# Actin related protein 3 (ACTR3), Canis lupus

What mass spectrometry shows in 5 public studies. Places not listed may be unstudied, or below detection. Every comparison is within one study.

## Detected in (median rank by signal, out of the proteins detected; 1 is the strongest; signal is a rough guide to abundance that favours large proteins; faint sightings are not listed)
endothelial colony-forming cells	#330 of 7200 (1 study)
MDCK cells (Canis lupus familiaris with Influenza A virus)	#350 of 1300 (1 study)
SI-6 cells (Canis lupus familiaris with Influenza A virus)	#420 of 1300 (1 study)
mammary tumor	#570 of 2000 (1 study)

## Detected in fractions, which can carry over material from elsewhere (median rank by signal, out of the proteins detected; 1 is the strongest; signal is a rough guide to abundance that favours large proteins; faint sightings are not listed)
jejunum, mucus	#260 of 3500 (1 study)
ileum, mucus	#280 of 3100 (1 study)
distal colon, mucus	#320 of 3600 (1 study)
duodenum, mucus	#320 of 3300 (1 study)
proximal colon, mucus	#380 of 3200 (1 study)
cecum, mucus	#560 of 2700 (1 study)
dog uterine stromal cells, extracellular vesicles	#640 of 2200 (1 study)